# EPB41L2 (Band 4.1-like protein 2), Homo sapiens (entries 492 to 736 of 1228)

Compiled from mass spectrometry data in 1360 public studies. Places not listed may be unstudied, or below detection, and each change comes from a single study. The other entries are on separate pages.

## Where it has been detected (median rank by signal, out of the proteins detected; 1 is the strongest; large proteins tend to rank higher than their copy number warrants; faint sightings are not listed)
jejunal enteroids — no. 1400 of 6700 (1 study)
RPE1 cells — no. 1100 of 3800 (4 studies, 500 to 1300)
HEK293A cells — no. 1200 of 4400 (1 study)
coronary artery — no. 530 of 880 (1 study)
kidney organoids — no. 1100 of 3800 (2 studies)
HFF-1 cells (Homo sapiens with Human betaherpesvirus 5) — no. 1300 of 5100 (1 study)
cerebellar cortex — no. 690 of 1500 (1 study)
dental pulp — no. 520 of 870 (1 study)
lung endothelial cells — no. 1700 of 8500 (1 study)
H1792 cells — no. 970 of 2900 (1 study)
breast tumor — no. 1100 of 3700 (6 studies, 660 to 1800)
trophectoderm stem cells — no. 990 of 3000 (1 study)
pheochromocytoma cells — no. 1100 of 3600 (1 study)
H1688 cells — no. 850 of 2200 (1 study)
Huh1 cells — no. 1400 of 5900 (2 studies, 440 to 2400)
blood outgrowth endothelial cells — no. 1700 of 8300 (1 study)
skin mast cells — no. 990 of 2900 (1 study)
SQ20B cells — no. 1000 of 3200 (1 study)
Burkitt lymphoma tumor — no. 1300 of 4900 (1 study)
NCI-H1568 cells — no. 1600 of 7200 (1 study)
occipital artery — no. 1200 of 4200 (1 study)
HUVEC — no. 1600 of 7500 (4 studies, 980 to 1800)
CD34+ hematopoietic stem/progenitor cells — no. 1600 of 7000 (1 study)
OE33 cells — no. 1300 of 4600 (2 studies, 1100 to 1400)
SK-MEL-239 cells — no. 1300 of 4700 (1 study)
pancreatic cancer cell lines — no. 1100 of 3500 (1 study)
Jurkat cells — no. 1500 of 5900 (18 studies, middle half 980 to 2000)
diffuse intrinsic pontine glioma cells — no. 980 of 2600 (1 study)
LP-1 cells — no. 1700 of 8100 (1 study)
breast cell lines — no. 930 of 2300 (1 study)
lymphoma cell lines — no. 1800 of 9100 (1 study)
MIA PaCa-2 cells — no. 1500 of 5600 (10 studies, middle half 850 to 1900)
brain microvascular endothelial cells — no. 1400 of 4900 (5 studies, 1100 to 1900)
carotid artery — no. 900 of 2200 (1 study)
HEK293T cells (Homo sapiens with Human immunodeficiency virus 1) — no. 580 of 880 (1 study)
low-grade serous ovarian cancer cells — no. 1100 of 3400 (1 study)
HaCaT cells — no. 1800 of 8400 (3 studies, 1200 to 2300)
143B cells — no. 1300 of 4500 (1 study)
pancreas — no. 1300 of 4500 (5 studies, 530 to 2400)
NCI-H838 cells — no. 1100 of 3100 (1 study)
PL45 cells — no. 980 of 2500 (1 study)
iPSC-derived astrocytes — no. 1600 of 6800 (4 studies, 110 to 1900)
breast lobules — no. 590 of 900 (1 study)
macrophages — no. 1200 of 3900 (1 study)
paraganglioma — no. 1200 of 3500 (1 study)
H4 cells — no. 1400 of 5100 (1 study)
NCI-H1650 cells — no. 1200 of 3300 (1 study)
anus — no. 1000 of 2600 (1 study)
T-ALL cells — no. 1400 of 4800 (2 studies, 1100 to 1700)
oral squamous cell carcinoma — no. 1400 of 4600 (1 study)
bone marrow plasma cells — no. 1600 of 5900 (1 study)
prostate cancer organoids — no. 1700 of 7100 (1 study)
pancreatic stroma — no. 920 of 2000 (1 study)
WM-266-4 cells — no. 1000 of 2500 (1 study)
HBEC3-KT cells — no. 1400 of 4600 (1 study)
liver spheroids — no. 1600 of 5900 (1 study)
iPSC-derived midbrain progenitor cells — no. 1700 of 6700 (1 study)
microglia — no. 1800 of 7200 (1 study)
placenta — no. 940 of 2100 (2 studies, 810 to 1100)
melanoma — no. 1800 of 7300 (3 studies, 580 to 2000)
LGG275 astrocytoma cells — no. 1500 of 5300 (1 study)
KURAMOCHI cells — no. 1500 of 5100 (1 study)
carotid atherosclerotic plaque — no. 1200 of 3000 (2 studies, 710 to 1600)
MCF7-TR cells — no. 1200 of 3100 (1 study)
dermal interstitial fluid — no. 760 of 1300 (1 study)
Capan-2 cells — no. 1100 of 2400 (3 studies, 950 to 1400)
BT40 cells — no. 1500 of 4600 (1 study)
monocyte-derived macrophages — no. 1500 of 5000 (8 studies, middle half 1200 to 1800)
maternal-fetal contact region — no. 760 of 1200 (1 study)
NCI-H292 cells — no. 1700 of 6000 (1 study)
terminal ileum — no. 850 of 1500 (1 study)
PC-3 cells — no. 1800 of 6400 (9 studies, middle half 1400 to 2100)
MDA-MB-415 cells — no. 1400 of 4000 (1 study)
OV81.2 cells — no. 1900 of 7200 (1 study)
proximal colon — no. 870 of 1600 (1 study)
exocrine pancreas — no. 1700 of 5800 (2 studies, 1600 to 1800)
HEL cells — no. 1700 of 5500 (1 study)
BeWo b30 cells — no. 1400 of 4000 (1 study)
skin — no. 1300 of 3600 (8 studies, middle half 920 to 1400)
bile duct — no. 1200 of 2800 (2 studies, 550 to 1800)
HSC-6 cells — no. 1300 of 3200 (1 study)
NCI-H2030 cells — no. 1700 of 5600 (2 studies, 1600 to 1700)
TEX cells — no. 1900 of 6800 (1 study)
LN-18 cells — no. 1100 of 2300 (1 study)
rectal cancer — no. 1400 of 4000 (1 study)
patient-derived glioblastoma cells — no. 1500 of 4100 (1 study)
appendix — no. 1000 of 2000 (1 study)
seminal vesicle — no. 970 of 1800 (1 study)
HT-29 cells — no. 2100 of 8300 (4 studies, 470 to 4500)
LNCaP AI cells — no. 1900 of 6700 (1 study)
CuFi-5 cells — no. 1400 of 3700 (1 study)
heart — no. 1500 of 4200 (3 studies, 1200 to 1600)
MCF7 cells — no. 1700 of 5400 (21 studies, middle half 1100 to 2300)
esophagus — no. 1600 of 4600 (4 studies, 800 to 2000)
AGS cells — no. 1700 of 5300 (3 studies, 1300 to 1700)
MO3.13 cells — no. 950 of 1700 (3 studies, 690 to 1100)
hippocampal graft (Homo sapiens with Mus musculus) — no. 2000 of 7600 (1 study)
bronchial epithelial cells — no. 1700 of 5500 (1 study)
OMM2.3 cells — no. 1300 of 3300 (1 study)
kidney — no. 1400 of 3400 (6 studies, 630 to 1600)
lung alveoli — no. 960 of 1700 (1 study)
HaCaT cells (Homo sapiens with Human alphaherpesvirus 1) — no. 1800 of 5800 (1 study)
imBMEP-A cells — no. 1400 of 3500 (1 study)
bronchial epithelial cells (Homo sapiens with Severe acute respiratory syndrome coronavirus 2) — no. 1700 of 5400 (1 study)
SK-MEL-147 cells — no. 2100 of 8000 (1 study)
type 1 skeletal muscle fibers — no. 1000 of 1900 (1 study)
B cells — no. 1300 of 2900 (3 studies, 210 to 1500)
22Rv1 cells — no. 1800 of 6000 (5 studies, 390 to 3600)
HGEK-16 gingival keratinocytes — no. 1300 of 3100 (1 study)
duodenum — no. 820 of 1200 (1 study)
distal colon — no. 950 of 1600 (1 study)
A2780 cells — no. 2100 of 7300 (3 studies, 1400 to 3100)
induced neurons — no. 2000 of 6700 (4 studies, 640 to 2200)
honeycomb cyst airway — no. 1400 of 3500 (1 study)
adipose-derived stem cells — no. 1300 of 3100 (1 study)
foreskin fibroblasts — no. 1300 of 3000 (3 studies, 300 to 1500)
MCF10A cells — no. 2000 of 6800 (6 studies, 1900 to 3100)
ES-2 cells — no. 1700 of 4800 (1 study)
coronary artery endothelial cells — no. 1700 of 4700 (3 studies, 1700 to 1800)
uterine fluid — no. 1200 of 2400 (1 study)
PSN1 cells — no. 2300 of 8900 (1 study)
RPMI-8226 cells — no. 2000 of 6200 (2 studies, 1800 to 2100)
bronchial epithelial cells (Homo sapiens with Severe acute respiratory syndrome-related coronavirus) — no. 1800 of 5400 (1 study)
blood — no. 1500 of 3400 (1 study)
N/TERT keratinocytes — no. 1700 of 4700 (1 study)
HGEK-16 gingival keratinocytes (Homo sapiens with Aggregatibacter aphrophilus) — no. 1400 of 3300 (1 study)
thyroid — no. 1100 of 1900 (3 studies, 710 to 1300)
HPDE cells — no. 1300 of 2500 (1 study)
CD4+ T cells — no. 2200 of 7700 (3 studies, 1300 to 2500)
choroid plexus organoids — no. 2000 of 6300 (1 study)
T47D cells — no. 1900 of 5700 (4 studies, 1000 to 2800)
SK-HEP-1 cells — no. 1500 of 3600 (1 study)
SiHa cells (Homo sapiens with Human papillomavirus type 16) — no. 1600 of 3900 (1 study)
skin-derived mast cells — no. 1600 of 4100 (1 study)
H460 cells — no. 2100 of 6500 (1 study)
MUTZ-3 cells — no. 1600 of 4200 (1 study)
MM.1S cells — no. 1900 of 5600 (8 studies, middle half 1600 to 2300)
epithelium overlying fibroblastic foci — no. 1300 of 2500 (1 study)
KMS-34 cells — no. 1700 of 4700 (1 study)
HPAC cells — no. 1300 of 2400 (1 study)
hepatocyte-like cells — no. 1500 of 3300 (1 study)
prostate cancer cells — no. 2400 of 8400 (2 studies, 2100 to 2600)
skull — no. 1700 of 4200 (2 studies, 1300 to 2000)
BT-474 cells — no. 2200 of 7300 (2 studies, 1500 to 2900)
keratinocytes — no. 1700 of 4200 (5 studies, 1100 to 2600)
OMM2.5 cells — no. 1500 of 3400 (1 study)
Huh7 cells (Homo sapiens with Dengue virus) — no. 1100 of 1800 (1 study)
HGEK-16 gingival keratinocytes (Homo sapiens with Aggregatibacter aphrophilus with Aggregatibacter actinomycetemcomitans) — no. 1500 of 3300 (1 study)
liver — no. 1800 of 4800 (18 studies, middle half 1300 to 2200)
skull bone marrow — no. 1800 of 4300 (1 study)
AMO-1 cells — no. 1700 of 3900 (2 studies, 1200 to 2200)
pancreatic tumor epithelium — no. 1500 of 3200 (1 study)
esophageal epithelium — no. 1300 of 2500 (1 study)
C3A cells — no. 1600 of 3400 (1 study)
HPAF-II cells — no. 1700 of 3800 (2 studies, 1500 to 1800)
vertebra — no. 2100 of 5700 (1 study)
gastric tumor stroma — no. 1100 of 1500 (1 study)
mammary xenograft tumor (Homo sapiens with Mus musculus) — no. 2500 of 8100 (1 study)
CD8+ CAR-T cells — no. 2200 of 6400 (1 study)
teratoma — no. 1600 of 3400 (1 study)
skeletal muscle — no. 1600 of 3200 (7 studies, 1000 to 3100)
EBC-1 cells — no. 2000 of 5000 (2 studies, 1900 to 2000)
HGEK-16 gingival keratinocytes (Homo sapiens with Aggregatibacter actinomycetemcomitans) — no. 1600 of 3300 (1 study)
T cells — no. 1700 of 3700 (3 studies, 1500 to 2100)
pluripotent stem cells — no. 2100 of 5600 (1 study)
telencephalic organoids — no. 2200 of 5900 (1 study)
skeletal muscle fibers — no. 1400 of 2400 (2 studies, 1100 to 1600)
gingival fibroblasts (Homo sapiens with Human alphaherpesvirus 1) — no. 2000 of 5200 (1 study)
H1975 cells — no. 1600 of 3000 (1 study)
Purkinje cells — no. 1700 of 3400 (1 study)
lung tumor — no. 2000 of 4700 (5 studies, 330 to 2400)
Huh7 cells (Homo sapiens with Zika virus) — no. 1200 of 1800 (1 study)
H1944 cells — no. 1500 of 2700 (1 study)
amniotic fluid cells — no. 1500 of 2700 (1 study)
A549-ACE2 cells (Homo sapiens with Severe acute respiratory syndrome-related coronavirus) — no. 2200 of 5700 (1 study)
internal thoracic artery endothelial cells — no. 1600 of 3000 (1 study)
PEO1 cells — no. 2300 of 6300 (1 study)
IGROV1 cells — no. 2100 of 5200 (1 study)
small airway — no. 1500 of 2600 (1 study)
LUHMES cells — no. 2000 of 4700 (2 studies, 2000 to 2100)
epidermis — no. 1500 of 2600 (1 study)
H4 neuroglioma cells — no. 1700 of 3500 (1 study)
OPM-2 cells — no. 2700 of 8100 (1 study)
left ventricle myocardium — no. 1600 of 2700 (2 studies, 1300 to 1800)
iPSC-derived neurons — no. 2500 of 6900 (5 studies, 1100 to 3400)
umbilical vein endothelial cells — no. 2300 of 5600 (4 studies, 630 to 3200)
CFPAC-1 cells — no. 1400 of 2200 (2 studies, 1200 to 1600)
frontal lobe — no. 1700 of 3000 (1 study)
hepatocytes — no. 2200 of 5200 (1 study)
iPSC-derived midbrain dopaminergic neurons — no. 2500 of 6800 (2 studies, 620 to 4400)
JSQ-3 cells — no. 1800 of 3300 (1 study)
OE19 cells — no. 1800 of 3200 (1 study)
bone marrow — no. 1900 of 3800 (2 studies, 1200 to 2700)
bone marrow mesenchymal progenitor cells — no. 1900 of 3500 (1 study)
jejunal mucosa — no. 2600 of 6400 (1 study)
CD4+ CAR-T cells — no. 2300 of 5100 (1 study)
myocardium — no. 1700 of 2800 (1 study)
OV231 cells — no. 2800 of 7200 (1 study)
right ventricle myocardium — no. 1700 of 2600 (1 study)
vertebra bone marrow — no. 2400 of 5400 (1 study)
92-1 cells — no. 1800 of 2900 (1 study)
pluripotent stem cell-derived neurons — no. 2100 of 4100 (1 study)
NCH82 cells — no. 1700 of 2600 (1 study)
pelvis — no. 2500 of 5400 (1 study)
brain organoids (Homo sapiens with Oropouche virus) — no. 2400 of 5200 (1 study)
MOLM-13 cells — no. 2600 of 5800 (3 studies, 1600 to 5900)
IMR-32 cells — no. 1900 of 3200 (1 study)
CD34+ bone marrow cells — no. 2200 of 4100 (1 study)
NB1 cells — no. 3200 of 8300 (2 studies, 2200 to 4200)
cardiac organoids — no. 2500 of 5200 (2 studies, 1700 to 3400)
neuroepithelial stem cells — no. 2000 of 3200 (1 study)
cervical squamous cell carcinoma cells — no. 2800 of 6300 (1 study)
mobilized peripheral blood CD34+ cells — no. 3200 of 8300 (1 study)
OVSAHO cells — no. 2500 of 5000 (1 study)
bronchoalveolar lavage fluid — no. 2400 of 4600 (1 study)
SCaBER cells — no. 2600 of 5400 (1 study)
leukemic stem/progenitor cells — no. 3100 of 7800 (1 study)
head and neck squamous cell carcinoma tumor — no. 3400 of 9200 (1 study)
UPMD2 cells — no. 2000 of 3200 (1 study)
QH cells — no. 2100 of 3500 (1 study)
peripheral blood mononuclear cells — no. 2800 of 6100 (4 studies, 1600 to 4500)
pelvis bone marrow — no. 2700 of 5500 (1 study)
prostate — no. 2500 of 4700 (2 studies, 740 to 4200)
circulating osteoprogenitor cells — no. 2000 of 2900 (1 study)
jejunal enterocytes — no. 2900 of 6200 (1 study)
blastocyst — no. 2900 of 5800 (1 study)
hematopoietic stem cells — no. 2200 of 3500 (1 study)
peripheral blood leukemia cells — no. 2900 of 5600 (3 studies, 2800 to 3200)
NIH:OVCAR-3 cells — no. 2800 of 4900 (1 study)
D283 Med cells — no. 3800 of 9600 (1 study)
peripheral blood AML blasts — no. 2900 of 5500 (1 study)
BxPC-3 cells — no. 2300 of 3300 (3 studies, 840 to 2400)
peripheral blood leukocytes — no. 2600 of 4100 (1 study)
premotor cortex — no. 2500 of 3700 (1 study)
HFF cells infected with parasites (Toxoplasma gondii with Homo sapiens) — no. 2600 of 4000 (1 study)
IMR-90 cells — no. 3600 of 7500 (1 study)
PLB-985 cells — no. 3300 of 5900 (1 study)
CaOV3 cells — no. 3000 of 5000 (1 study)
memory T cells — no. 3200 of 5500 (1 study)
iPSC-derived dopaminergic neurons — no. 4200 of 8800 (1 study)
VCaP cells — no. 3800 of 7100 (1 study)
H441 cells — no. 4100 of 7700 (2 studies, 3100 to 5000)
AML blasts — no. 3400 of 5000 (1 study)
LNCaP cells — no. 3800 of 6400 (4 studies, 2500 to 5600)
MV4-11 cells — no. 3900 of 6700 (5 studies, 1000 to 4500)